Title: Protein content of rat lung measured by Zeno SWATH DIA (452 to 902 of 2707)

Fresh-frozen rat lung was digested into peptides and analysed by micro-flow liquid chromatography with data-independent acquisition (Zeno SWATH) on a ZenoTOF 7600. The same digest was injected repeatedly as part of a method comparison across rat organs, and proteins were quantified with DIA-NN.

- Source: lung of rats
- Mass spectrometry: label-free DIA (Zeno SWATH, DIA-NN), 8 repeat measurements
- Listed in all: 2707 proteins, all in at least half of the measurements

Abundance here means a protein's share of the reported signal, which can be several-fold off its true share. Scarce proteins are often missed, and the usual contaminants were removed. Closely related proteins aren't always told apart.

452. Hp1bp3 Heterochromatin protein 1-binding protein 3  460 ppm
453. Eln Elastin  460 ppm
454. Hnrnpl Heterogeneous nuclear ribonucleoprotein L  460 ppm
455. Acat1 Acetyl-CoA acetyltransferase, mitochondrial  460 ppm
456. Afm Afamin  460 ppm
457. Rnh1 Ribonuclease inhibitor  460 ppm
458. Pygb Glycogen phosphorylase, brain form  460 ppm
459. Hadh Hydroxyacyl-coenzyme A dehydrogenase, mitochondrial  460 ppm
460. Stmn1 Stathmin  450 ppm
461. Cmpk1 UMP-CMP kinase  450 ppm
462. Atp5f1d ATP synthase F(1) complex subunit delta, mitochondrial  450 ppm
463. Hdgf Hepatoma-derived growth factor  450 ppm
464. Ube2d3 Ubiquitin-conjugating enzyme E2 D3  450 ppm
465. Lap3 Cytosol aminopeptidase  450 ppm
466. Hadha Trifunctional enzyme subunit alpha, mitochondrial  450 ppm
467. Wars1 Tryptophan--tRNA ligase, cytoplasmic  450 ppm
468. Cct5 T-complex protein 1 subunit epsilon  450 ppm
469. Vapa Vesicle-associated membrane protein-associated protein A  450 ppm
470. Cycs Cytochrome c, somatic  450 ppm
471. Stip1 Stress-induced-phosphoprotein 1  450 ppm
472. Rpl21 Large ribosomal subunit protein eL21  450 ppm
473. Cand1 Cullin-associated NEDD8-dissociated protein 1  440 ppm
474. Pabpc1 Polyadenylate-binding protein 1  440 ppm
475. Mat2a S-adenosylmethionine synthase isoform type-2  440 ppm
476. Psmb1 Proteasome subunit beta type-1  440 ppm
477. Phb2 Prohibitin-2  440 ppm
478. Nostrin Nostrin  430 ppm
479. Gimap4 GTPase IMAP family member 4  430 ppm
480. Ddost Dolichyl-diphosphooligosaccharide--protein glycosyltransferase 48 kDa subunit  430 ppm
481. Ccdc50 Coiled-coil domain-containing protein 50  430 ppm
482. Cox5b Cytochrome c oxidase subunit 5B, mitochondrial  430 ppm
483. Prkar2a cAMP-dependent protein kinase type II-alpha regulatory subunit  430 ppm
484. Niban2 Protein Niban 2  430 ppm
485. Gucy1a1 Guanylate cyclase soluble subunit alpha-1  430 ppm
486. Pdia4 Protein disulfide-isomerase A4  430 ppm
487. Eef1a2 Elongation factor 1-alpha 2  420 ppm, detected in 4 of 8
488. Arl8b ADP-ribosylation factor-like protein 8B  420 ppm
489. Hrg Histidine-rich glycoprotein  420 ppm
490. Fmo1 Flavin-containing monooxygenase 1  420 ppm
491. Carhsp1 Calcium-regulated heat stable protein 1  420 ppm
492. Rpl3 Large ribosomal subunit protein uL3  420 ppm
493. Naxe NAD(P)H-hydrate epimerase  420 ppm
494. St13 Hsc70-interacting protein  420 ppm
495. Apoa2 Apolipoprotein A-II  420 ppm
496. Lta4h Leukotriene A-4 hydrolase  420 ppm
497. Prdx3 Thioredoxin-dependent peroxide reductase, mitochondrial  420 ppm
498. Dynll1 Dynein light chain 1, cytoplasmic  410 ppm
499. Gyg1 Glycogenin-1  410 ppm
500. Impa1 Inositol monophosphatase 1  410 ppm
501. Pgls 6-phosphogluconolactonase  410 ppm
502. Psma4 Proteasome subunit alpha type-4  410 ppm
503. Atp5me ATP synthase F(0) complex subunit e, mitochondrial  410 ppm
504. Ppp1cb Serine/threonine-protein phosphatase PP1-beta catalytic subunit  400 ppm
505. Rbmx RNA-binding motif protein, X chromosome  400 ppm
506. Ppp2r1b Serine/threonine-protein phosphatase 2A 65 kDa regulatory subunit A beta isoform  400 ppm
507. Hprt1 Hypoxanthine-guanine phosphoribosyltransferase  400 ppm
508. Ybx1 Y-box-binding protein 1  400 ppm
509. Actr1a Alpha-centractin  400 ppm
510. Dld Dihydrolipoyl dehydrogenase, mitochondrial  400 ppm
511. Rpl36 Large ribosomal subunit protein eL36  400 ppm
512. Atp5f1c ATP synthase F(1) complex subunit gamma, mitochondrial  400 ppm
513. Ppp1ca Serine/threonine-protein phosphatase PP1-alpha catalytic subunit  400 ppm
514. Rab8a Ras-related protein Rab-8A  400 ppm
515. Palld Palladin  390 ppm
516. Gdi1 Rab GDP dissociation inhibitor alpha  390 ppm
517. Atp2b4 Plasma membrane calcium-transporting ATPase 4  390 ppm
518. Gstm1 Glutathione S-transferase Mu 1  390 ppm
519. Psma3 Proteasome subunit alpha type-3  390 ppm
520. M6pr Cation-dependent mannose-6-phosphate receptor  390 ppm
521. Sftpd Pulmonary surfactant-associated protein D  390 ppm
522. Ehd3 EH domain-containing protein 3  390 ppm
523. Echs1 Enoyl-CoA hydratase, mitochondrial  390 ppm
524. Cald1 Non-muscle caldesmon  390 ppm
525. Pafah1b1 Platelet-activating factor acetylhydrolase IB subunit alpha  390 ppm
526. Sod2 Superoxide dismutase [Mn], mitochondrial  390 ppm
527. Septin5 Septin-5  390 ppm
528. Ube2i SUMO-conjugating enzyme UBC9  390 ppm
529. Kpnb1 Importin subunit beta-1  390 ppm
530. Tjp1 Tight junction protein ZO-1  390 ppm
531. Pgam1 Phosphoglycerate mutase 1  390 ppm
532. Arf6 ADP-ribosylation factor 6  390 ppm
533. Aldh9a1 4-trimethylaminobutyraldehyde dehydrogenase  380 ppm
534. Lamp1 Lysosome-associated membrane glycoprotein 1  380 ppm
535. Nedd4 E3 ubiquitin-protein ligase NEDD4  380 ppm
536. Pecam1 Platelet endothelial cell adhesion molecule  380 ppm
537. Tmed9 Transmembrane emp24 domain-containing protein 9  380 ppm
538. Tcp1 T-complex protein 1 subunit alpha  380 ppm
539. Blmh Bleomycin hydrolase  380 ppm
540. Khdrbs1 KH domain-containing, RNA-binding, signal transduction-associated protein 1  370 ppm
541. Aqp5 Aquaporin-5  370 ppm
542. Acp1 Low molecular weight phosphotyrosine protein phosphatase  370 ppm
543. Rab2a Ras-related protein Rab-2A  370 ppm
544. Atic Bifunctional purine biosynthesis protein ATIC  370 ppm
545. Pon3 Serum paraoxonase/lactonase 3  370 ppm
546. Hk1 Hexokinase-1  370 ppm
547. Nutf2 Nuclear transport factor 2  370 ppm
548. Acaa2 3-ketoacyl-CoA thiolase, mitochondrial  370 ppm
549. Tmpo Lamina-associated polypeptide 2, isoform beta  370 ppm
550. Rpn1 Dolichyl-diphosphooligosaccharide--protein glycosyltransferase subunit 1  370 ppm
551. Rbbp7 Histone-binding protein RBBP7  370 ppm
552. Adh5 Alcohol dehydrogenase class-3  370 ppm
553. P01836 Ig kappa chain C region, A allele  360 ppm
554. Psma2 Proteasome subunit alpha type-2  360 ppm
555. Cbr1 Carbonyl reductase [NADPH] 1  360 ppm
556. RT1-Db1 Rano class II histocompatibility antigen, D-1 beta chain  360 ppm
557. Mgst1 Microsomal glutathione S-transferase 1  360 ppm
558. Akr1c9 3-alpha-hydroxysteroid dehydrogenase  360 ppm
559. Psmb9 Proteasome subunit beta type-9  360 ppm
560. Akap12 A-kinase anchor protein 12  360 ppm
561. Abhd14b Putative protein-lysine deacylase ABHD14B  360 ppm
562. Serpina6 Corticosteroid-binding globulin  360 ppm
563. Eef1g Elongation factor 1-gamma  360 ppm
564. Nedd8 Ubiquitin-like protein NEDD8  360 ppm
565. Pitpna Phosphatidylinositol transfer protein alpha isoform  360 ppm
566. Aldh6a1 Methylmalonate-semialdehyde/malonate-semialdehyde dehydrogenase [acylating], mitochondrial  360 ppm
567. Ptbp2 Polypyrimidine tract-binding protein 2  350 ppm, detected in 6 of 8
568. Ctsb Cathepsin B  350 ppm
569. Pdcd6ip Programmed cell death 6-interacting protein  350 ppm
570. Hyou1 Hypoxia up-regulated protein 1  350 ppm
571. Plg Plasminogen  350 ppm
572. Anp32b Acidic leucine-rich nuclear phosphoprotein 32 family member B  350 ppm
573. Pdha1 Pyruvate dehydrogenase E1 component subunit alpha, somatic form, mitochondrial  350 ppm
574. Igg-2a Ig gamma-2A chain C region  350 ppm
575. Arpc1b Actin-related protein 2/3 complex subunit 1B  340 ppm
576. Tubb3 Tubulin beta-3 chain  340 ppm
577. Efhd2 EF-hand domain-containing protein D2  340 ppm
578. Mcpt1 Mast cell protease 1  340 ppm
579. Comt Catechol O-methyltransferase  340 ppm
580. Hsd17b10 3-hydroxyacyl-CoA dehydrogenase type-2  340 ppm
581. Eci1 Enoyl-CoA delta isomerase 1, mitochondrial  340 ppm
582. Glod4 Glyoxalase domain-containing protein 4  340 ppm
583. Tst Thiosulfate sulfurtransferase  340 ppm
584. Rab35 Ras-related protein Rab-35  340 ppm
585. Psma6 Proteasome subunit alpha type-6  340 ppm
586. Cyp4b1 Cytochrome P450 4B1  340 ppm
587. Capza1 F-actin-capping protein subunit alpha-1  340 ppm
588. Rps14 Small ribosomal subunit protein uS11  330 ppm
589. Idh1 Isocitrate dehydrogenase [NADP] cytoplasmic  330 ppm
590. Gucy1b1 Guanylate cyclase soluble subunit beta-1  330 ppm
591. Ptk2 Focal adhesion kinase 1  330 ppm
592. Oscp1 Protein OSCP1  330 ppm
593. Psma5 Proteasome subunit alpha type-5  330 ppm
594. Entpd1 Ectonucleoside triphosphate diphosphohydrolase 1  330 ppm
595. Lrrc59 Leucine-rich repeat-containing protein 59  330 ppm
596. Pak2 Serine/threonine-protein kinase PAK 2  330 ppm
597. Atp5pf ATP synthase peripheral stalk subunit F6, mitochondrial  330 ppm
598. Cox5a Cytochrome c oxidase subunit 5A, mitochondrial  330 ppm
599. Hspa4 Heat shock 70 kDa protein 4  320 ppm
600. Cpq Carboxypeptidase Q  320 ppm
601. Suclg1 Succinate--CoA ligase [ADP/GDP-forming] subunit alpha, mitochondrial  320 ppm
602. Snx3 Sorting nexin-3  320 ppm
603. S100g Protein S100-G  320 ppm
604. Pon2 Serum paraoxonase/arylesterase 2  320 ppm
605. Hspa9 Stress-70 protein, mitochondrial  320 ppm
606. Pdhb Pyruvate dehydrogenase E1 component subunit beta, mitochondrial  320 ppm
607. Snd1 Staphylococcal nuclease domain-containing protein 1  320 ppm
608. Ppp2ca Serine/threonine-protein phosphatase 2A catalytic subunit alpha isoform  320 ppm
609. Dpysl3 Dihydropyrimidinase-related protein 3  320 ppm
610. Npm1 Nucleophosmin  310 ppm
611. Vwa5a von Willebrand factor A domain-containing protein 5A  310 ppm
612. Map1 T-kininogen 1  310 ppm
613. Myo1d Unconventional myosin-Id  310 ppm
614. Rpn2 Dolichyl-diphosphooligosaccharide--protein glycosyltransferase subunit 2  310 ppm
615. Ap2s1 AP-2 complex subunit sigma  310 ppm
616. Rad23b UV excision repair protein RAD23 homolog B  310 ppm
617. Pea15 Astrocytic phosphoprotein PEA-15  310 ppm
618. Ogdh 2-oxoglutarate dehydrogenase complex component E1  310 ppm
619. Etfb Electron transfer flavoprotein subunit beta  300 ppm
620. Eno3 Beta-enolase  300 ppm
621. Pdlim2 PDZ and LIM domain protein 2  300 ppm
622. Eif4a3 Eukaryotic initiation factor 4A-III  300 ppm
623. Atp5pb ATP synthase peripheral stalk subunit b, mitochondrial  300 ppm
624. Skp1 S-phase kinase-associated protein 1  300 ppm
625. Pdlim1 PDZ and LIM domain protein 1  300 ppm
626. Copb2 Coatomer subunit beta'  300 ppm
627. Mapre1 Microtubule-associated protein RP/EB family member 1  300 ppm
628. Uqcrc1 Cytochrome b-c1 complex subunit 1, mitochondrial  300 ppm
629. Eml1 Echinoderm microtubule-associated protein-like 1  300 ppm
630. Mpst 3-mercaptopyruvate sulfurtransferase  300 ppm
631. Mapk14 Mitogen-activated protein kinase 14  300 ppm
632. Lrrc7 Leucine-rich repeat-containing protein 7  290 ppm, detected in 7 of 8
633. Gnas Guanine nucleotide-binding protein G(s) subunit alpha isoforms short  290 ppm
634. F11r Junctional adhesion molecule A  290 ppm
635. Rab18 Ras-related protein Rab-18  290 ppm
636. Akap5 A-kinase anchor protein 5  290 ppm
637. Itpa Inosine triphosphate pyrophosphatase  290 ppm
638. Vwf von Willebrand factor  290 ppm
639. Maob Amine oxidase [flavin-containing] B  290 ppm
640. Vdac3 Non-selective voltage-gated ion channel VDAC3  290 ppm
641. Atp2b1 Plasma membrane calcium-transporting ATPase 1  290 ppm
642. Esd S-formylglutathione hydrolase  290 ppm
643. Rpl32 Large ribosomal subunit protein eL32  290 ppm
644. Pdlim7 PDZ and LIM domain protein 7  290 ppm
645. Kng1 Kininogen-1  290 ppm
646. Apoh Beta-2-glycoprotein 1  290 ppm
647. Sar1b Small COPII coat GTPase SAR1B  290 ppm
648. Prkar1a cAMP-dependent protein kinase type I-alpha regulatory subunit  290 ppm
649. Pura Transcriptional activator protein Pur-alpha  290 ppm
650. Nucb2 Nucleobindin-2  290 ppm
651. Mapk1 Mitogen-activated protein kinase 1  280 ppm
652. Ak3 GTP:AMP phosphotransferase AK3, mitochondrial  280 ppm
653. Nap1l1 Nucleosome assembly protein 1-like 1  280 ppm
654. Add1 Alpha-adducin  280 ppm
655. Dync1i2 Cytoplasmic dynein 1 intermediate chain 2  280 ppm
656. Cav2 Caveolin-2  280 ppm
657. C1qbp Complement component 1 Q subcomponent-binding protein, mitochondrial  280 ppm
658. Itih3 Inter-alpha-trypsin inhibitor heavy chain H3  280 ppm
659. Lxn Latexin  280 ppm
660. Sub1 Activated RNA polymerase II transcriptional coactivator p15  280 ppm
661. Tmed10 Transmembrane emp24 domain-containing protein 10  280 ppm
662. Cpne9 Copine-9  280 ppm
663. Psmb2 Proteasome subunit beta type-2  280 ppm
664. Kif5b Kinesin-1 heavy chain  280 ppm
665. Septin9 Septin-9  280 ppm
666. Psmb4 Proteasome subunit beta type-4  280 ppm
667. Kif5a Kinesin heavy chain isoform 5A  280 ppm
668. Ddah2 Putative hydrolase DDAH2  280 ppm
669. Gars1 Glycine--tRNA ligase  280 ppm
670. Ppid Peptidyl-prolyl cis-trans isomerase D  280 ppm
671. Alcam CD166 antigen  280 ppm
672. Hsd17b4 Peroxisomal multifunctional enzyme type 2  270 ppm
673. Pafah1b2 Platelet-activating factor acetylhydrolase IB subunit alpha2  270 ppm
674. Ctnnb1 Catenin beta-1  270 ppm
675. Nudt5 ADP-sugar pyrophosphatase  270 ppm
676. Snrpb Small nuclear ribonucleoprotein-associated protein B  270 ppm
677. Rab14 Ras-related protein Rab-14  270 ppm
678. Hsbp1 Heat shock factor-binding protein 1  270 ppm
679. Rps10 Small ribosomal subunit protein eS10  270 ppm
680. Myo5b Unconventional myosin-Vb  270 ppm
681. Atp2a2 Sarcoplasmic/endoplasmic reticulum calcium ATPase 2  270 ppm
682. Tuba3a Tubulin alpha-3 chain  270 ppm
683. Prpf19 Pre-mRNA-processing factor 19  270 ppm
684. Rpl30 Large ribosomal subunit protein eL30  270 ppm
685. Arpc1a Actin-related protein 2/3 complex subunit 1A  270 ppm
686. Sult1a1 Sulfotransferase 1A1  270 ppm
687. Optn Optineurin  260 ppm, detected in 7 of 8
688. Fscn1 Fascin  260 ppm
689. Lrrc8a Volume-regulated anion channel subunit LRRC8A  260 ppm
690. Esyt1 Extended synaptotagmin-1  260 ppm
691. Ostf1 Osteoclast-stimulating factor 1  260 ppm
692. Cpa3 Mast cell carboxypeptidase A  260 ppm
693. Maoa Amine oxidase [flavin-containing] A  260 ppm
694. Sftpc Surfactant protein C  260 ppm
695. Psmb7 Proteasome subunit beta type-7  260 ppm
696. Adh1 Alcohol dehydrogenase 1  260 ppm
697. P56571 ES1 protein homolog, mitochondrial  260 ppm
698. Vamp8 Vesicle-associated membrane protein 8  260 ppm
699. Eml2 Echinoderm microtubule-associated protein-like 2  260 ppm
700. Fbl rRNA 2'-O-methyltransferase fibrillarin  260 ppm
701. Rab10 Ras-related protein Rab-10  260 ppm
702. Tbca Tubulin-specific chaperone A  260 ppm
703. Ctsc Dipeptidyl peptidase 1  260 ppm
704. Mprip Myosin phosphatase Rho-interacting protein  250 ppm
705. Uqcrc2 Cytochrome b-c1 complex subunit 2, mitochondrial  250 ppm
706. Purb Transcriptional regulator protein Pur-beta  250 ppm
707. Psmb3 Proteasome subunit beta type-3  250 ppm
708. Dcn Decorin  250 ppm
709. Mbnl2 Muscleblind-like protein 2  250 ppm
710. Sumo2 Small ubiquitin-related modifier 2  250 ppm
711. Vamp3 Vesicle-associated membrane protein 3  250 ppm
712. Txndc12 Thioredoxin domain-containing protein 12  250 ppm
713. Marcks Myristoylated alanine-rich C-kinase substrate  250 ppm
714. Scarb2 Lysosome membrane protein 2  250 ppm
715. Khsrp Far upstream element-binding protein 2  250 ppm
716. Crkl Crk-like protein  250 ppm
717. Ddah1 N(G),N(G)-dimethylarginine dimethylaminohydrolase 1  250 ppm
718. Eloc Elongin-C  250 ppm
719. Rbmxl1 RNA binding motif protein, X-linked-like-1  250 ppm
720. Xpo1 Exportin-1  250 ppm
721. Kifbp KIF-binding protein  250 ppm
722. Arf4 ADP-ribosylation factor 4  250 ppm
723. F2 Prothrombin  240 ppm
724. Atp5pd ATP synthase peripheral stalk subunit d, mitochondrial  240 ppm
725. Pa2g4 Proliferation-associated protein 2G4  240 ppm
726. Sars1 Serine--tRNA ligase, cytoplasmic  240 ppm
727. Ddb1 DNA damage-binding protein 1  240 ppm
728. Gmfb Glia maturation factor beta  240 ppm
729. Rps17 Small ribosomal subunit protein eS17  240 ppm
730. Trappc3 Trafficking protein particle complex subunit 3  240 ppm
731. Tufm Elongation factor Tu, mitochondrial  240 ppm
732. Serbp1 SERPINE1 mRNA-binding protein 1  240 ppm
733. Ivd Isovaleryl-CoA dehydrogenase, mitochondrial  240 ppm
734. Lgals3 Galectin-3  240 ppm
735. Anpep Aminopeptidase N  240 ppm
736. Rps23 Small ribosomal subunit protein uS12  240 ppm
737. Atp5f1e ATP synthase F(1) complex subunit epsilon, mitochondrial  240 ppm
738. Cadm1 Cell adhesion molecule 1  240 ppm
739. Lamp3 Lysosome-associated membrane glycoprotein 3  240 ppm
740. Sec31a Protein transport protein Sec31A  240 ppm
741. Nampt Nicotinamide phosphoribosyltransferase  240 ppm
742. Ak1 Adenylate kinase isoenzyme 1  240 ppm
743. Clu Clusterin  240 ppm
744. Nqo1 NAD(P)H dehydrogenase [quinone] 1  230 ppm
745. ifitm3 Interferon-induced transmembrane protein 3  230 ppm
746. Copb1 Coatomer subunit beta  230 ppm
747. Acadl Long-chain specific acyl-CoA dehydrogenase, mitochondrial  230 ppm
748. Sarnp SAP domain-containing ribonucleoprotein  230 ppm
749. Otub1 Ubiquitin thioesterase OTUB1  230 ppm
750. Psmc1 26S proteasome regulatory subunit 4  230 ppm
751. Sdhb Succinate dehydrogenase [ubiquinone] iron-sulfur subunit, mitochondrial  230 ppm
752. Decr1 2,4-dienoyl-CoA reductase [(3E)-enoyl-CoA-producing], mitochondrial  230 ppm
753. Arcn1 Coatomer subunit delta  230 ppm
754. Ap1b1 AP-1 complex subunit beta-1  230 ppm
755. Fmod Fibromodulin  230 ppm
756. Psmc3 26S proteasome regulatory subunit 6A  230 ppm
757. Map2k1 Dual specificity mitogen-activated protein kinase kinase 1  230 ppm
758. Pigr Polymeric immunoglobulin receptor  230 ppm
759. Ech1 Delta(3,5)-Delta(2,4)-dienoyl-CoA isomerase, mitochondrial  230 ppm
760. Aco1 Cytoplasmic aconitate hydratase  230 ppm
761. Ppp3ca Protein phosphatase 3 catalytic subunit alpha  230 ppm
762. Eci2 Enoyl-CoA delta isomerase 2  230 ppm
763. Elob Elongin-B  230 ppm
764. Cfap97 Cilia- and flagella-associated protein 97  230 ppm, detected in 6 of 8
765. Vps26a Vacuolar protein sorting-associated protein 26A  230 ppm
766. Lin7c Protein lin-7 homolog C  230 ppm
767. Por NADPH--cytochrome P450 reductase  230 ppm
768. Elavl1 ELAV-like protein 1  230 ppm
769. Ddx1 ATP-dependent RNA helicase DDX1  230 ppm
770. Flot2 Flotillin-2  220 ppm
771. Cltb Clathrin light chain B  220 ppm
772. Vapb Vesicle-associated membrane protein-associated protein B  220 ppm
773. Slc44a2 Choline transporter-like protein 2  220 ppm
774. Snx1 Sorting nexin-1  220 ppm
775. Eif4e Eukaryotic translation initiation factor 4E  220 ppm
776. C4 Complement C4  220 ppm
777. Kank2 KN motif and ankyrin repeat domain-containing protein 2  220 ppm
778. Rpl37a Large ribosomal subunit protein eL43  220 ppm
779. Crk Adapter molecule crk  220 ppm
780. Trim3 Tripartite motif-containing protein 3  220 ppm
781. Tgfb1i1 Transforming growth factor beta-1-induced transcript 1 protein  220 ppm
782. Iah1 Isoamyl acetate-hydrolyzing esterase 1 homolog  220 ppm
783. Psmd11 26S proteasome non-ATPase regulatory subunit 11  220 ppm
784. Pde5a cGMP-specific 3',5'-cyclic phosphodiesterase  220 ppm
785. Vamp2 Vesicle-associated membrane protein 2  220 ppm
786. RT1-Bb Rano class II histocompatibility antigen, B-1 beta chain  220 ppm
787. Dars1 Aspartate--tRNA ligase, cytoplasmic  220 ppm
788. Cdc37 Hsp90 co-chaperone Cdc37  220 ppm
789. Acadm Medium-chain specific acyl-CoA dehydrogenase, mitochondrial  220 ppm
790. Sh3gl1 Endophilin-A2  210 ppm
791. Hopx Homeodomain-only protein  210 ppm
792. Add3 Gamma-adducin  210 ppm
793. Fubp1 Far upstream element-binding protein 1  210 ppm
794. Ppp1r12a Protein phosphatase 1 regulatory subunit 12A  210 ppm
795. Psmd13 26S proteasome non-ATPase regulatory subunit 13  210 ppm
796. Mink1 Misshapen-like kinase 1  210 ppm
797. Dpp3 Dipeptidyl peptidase 3  210 ppm
798. Tmem43 Transmembrane protein 43  210 ppm
799. Arl6ip5 PRA1 family protein 3  210 ppm
800. Scg2 Secretogranin-2  210 ppm, detected in 4 of 8
801. Lypla1 Acyl-protein thioesterase 1  210 ppm
802. Sec22b Vesicle-trafficking protein SEC22b  210 ppm
803. Atp5mg ATP synthase F(0) complex subunit g, mitochondrial  210 ppm
804. Pcmt1 Protein-L-isoaspartate(D-aspartate) O-methyltransferase  210 ppm
805. Psmc2 26S proteasome regulatory subunit 7  210 ppm
806. Csk Tyrosine-protein kinase CSK  210 ppm
807. Ces1e Carboxylesterase 1E  210 ppm
808. Psmc5 26S proteasome regulatory subunit 8  200 ppm
809. Top1 DNA topoisomerase 1  200 ppm
810. Twf1 Twinfilin-1  200 ppm
811. Fh Fumarate hydratase, mitochondrial  200 ppm
812. Prps1 Ribose-phosphate pyrophosphokinase 1  200 ppm
813. Trim28 Transcription intermediary factor 1-beta  200 ppm
814. Oat Ornithine aminotransferase, mitochondrial  200 ppm
815. Slc25a11 Mitochondrial 2-oxoglutarate/malate carrier protein  200 ppm
816. Rtcb RNA-splicing ligase RtcB homolog  200 ppm
817. Glrx3 Glutaredoxin-3  200 ppm
818. Serpina3n Serine protease inhibitor A3N  200 ppm
819. Txnl1 Thioredoxin-like protein 1  200 ppm
820. Psmc4 26S proteasome regulatory subunit 6B  200 ppm
821. Nptn Neuroplastin  200 ppm
822. Ltbp2 Latent-transforming growth factor beta-binding protein 2  200 ppm
823. Stk24 Serine/threonine-protein kinase 24  200 ppm
824. Rab21 Ras-related protein Rab-21  200 ppm
825. Gtf2i General transcription factor II-I  200 ppm
826. Nudc Nuclear migration protein nudC  200 ppm
827. Srsf6 Serine/arginine-rich splicing factor 6  200 ppm
828. Psmd2 26S proteasome non-ATPase regulatory subunit 2  200 ppm
829. Ank3 Ankyrin-3  200 ppm
830. Tmem30a Cell cycle control protein 50A  200 ppm
831. Ssb Lupus La protein homolog  200 ppm
832. Ufc1 Ubiquitin-fold modifier-conjugating enzyme 1  200 ppm
833. Vps4a Vacuolar protein sorting-associated protein 4A  200 ppm
834. Ola1 Obg-like ATPase 1  200 ppm
835. Txnrd1 Thioredoxin reductase 1, cytoplasmic  200 ppm
836. Arrb1 Beta-arrestin-1  200 ppm
837. Psmb10 Proteasome subunit beta type-10  200 ppm
838. Atp2a3 Sarcoplasmic/endoplasmic reticulum calcium ATPase 3  200 ppm
839. Snu13 NHP2-like protein 1  200 ppm
840. Qki KH domain-containing RNA-binding protein QKI  200 ppm
841. Nsfl1c NSFL1 cofactor p47  200 ppm
842. Mtdh Protein LYRIC  200 ppm
843. Hdlbp Vigilin  190 ppm
844. Immt MICOS complex subunit Mic60  190 ppm
845. C9 Complement component C9  190 ppm
846. Tmed2 Transmembrane emp24 domain-containing protein 2  190 ppm
847. Eif2s1 Eukaryotic translation initiation factor 2 subunit 1  190 ppm
848. G6pdx Glucose-6-phosphate 1-dehydrogenase  190 ppm
849. Serping1 Plasma protease C1 inhibitor  190 ppm
850. Enpep Glutamyl aminopeptidase  190 ppm
851. Ube2d2b Ubiquitin-conjugating enzyme E2 D2B  190 ppm
852. Eif6 Eukaryotic translation initiation factor 6  190 ppm
853. Nit1 Deaminated glutathione amidase  190 ppm
854. Ddt D-dopachrome decarboxylase  190 ppm
855. Atl1 Atlastin-1  190 ppm
856. Rps5 Small ribosomal subunit protein uS7  190 ppm
857. Aldh1a3 Retinaldehyde dehydrogenase 3  190 ppm
858. Acsl5 Long-chain-fatty-acid--CoA ligase 5  190 ppm
859. Eif2s3 Eukaryotic translation initiation factor 2 subunit 3, X-linked  190 ppm
860. Apoc1 Apolipoprotein C-I  190 ppm
861. Lamp2 Lysosome-associated membrane glycoprotein 2  190 ppm
862. Aldh7a1 Alpha-aminoadipic semialdehyde dehydrogenase  190 ppm
863. Ruvbl1 RuvB-like 1  190 ppm
864. Sdad1 Protein SDA1 homolog  190 ppm, detected in 6 of 8
865. Camk2d Calcium/calmodulin-dependent protein kinase type II subunit delta  190 ppm
866. Gbp2 Guanylate-binding protein 2  190 ppm
867. Alad Delta-aminolevulinic acid dehydratase  190 ppm
868. Acot2 Acyl-coenzyme A thioesterase 2, mitochondrial  180 ppm
869. Sorbs2 Sorbin and SH3 domain-containing protein 2  180 ppm
870. Numb Protein numb homolog  180 ppm
871. P16391 RT1 class I histocompatibility antigen, AA alpha chain  180 ppm
872. Cox7a2 Cytochrome c oxidase subunit 7A2, mitochondrial  180 ppm
873. Plpp3 Phospholipid phosphatase 3  180 ppm
874. Sdha Succinate dehydrogenase [ubiquinone] flavoprotein subunit, mitochondrial  180 ppm
875. Ak2 Adenylate kinase 2, mitochondrial  180 ppm
876. Sh3glb1 Endophilin-B1  180 ppm
877. Psap Prosaposin  180 ppm
878. Rpl36a Large ribosomal subunit protein eL42  180 ppm
879. Gmfg Glia maturation factor gamma  180 ppm
880. Eif3a Eukaryotic translation initiation factor 3 subunit A  180 ppm
881. Kars1 Lysine--tRNA ligase  180 ppm
882. Impdh2 Inosine-5'-monophosphate dehydrogenase 2  180 ppm
883. Cr1l Complement component receptor 1-like protein  180 ppm
884. Ephx1 Epoxide hydrolase 1  180 ppm
885. Cast Calpastatin  180 ppm
886. Pdcd6 Programmed cell death protein 6  180 ppm
887. Pacsin2 Protein kinase C and casein kinase substrate in neurons 2 protein  180 ppm
888. Slc34a1 Sodium-dependent phosphate transport protein 2A  180 ppm
889. Eif3c Eukaryotic translation initiation factor 3 subunit C  180 ppm
890. Tra2b Transformer-2 protein homolog beta  180 ppm
891. Tpp1 Tripeptidyl-peptidase 1  180 ppm
892. Nucb1 Nucleobindin-1  180 ppm
893. Ndufv2 NADH dehydrogenase [ubiquinone] flavoprotein 2, mitochondrial  180 ppm
894. Col5a1 Collagen alpha-1(V) chain  180 ppm
895. Rars1 Arginine--tRNA ligase, cytoplasmic  180 ppm
896. Etf1 Eukaryotic peptide chain release factor subunit 1  170 ppm
897. Hibadh 3-hydroxyisobutyrate dehydrogenase, mitochondrial  170 ppm
898. Safb Scaffold attachment factor B1  170 ppm
899. Ppm1f Protein phosphatase 1F  170 ppm
900. Cryl1 Lambda-crystallin homolog  170 ppm
901. Thrap3 Thyroid hormone receptor-associated protein 3  170 ppm
902. Eif4h Eukaryotic translation initiation factor 4H  170 ppm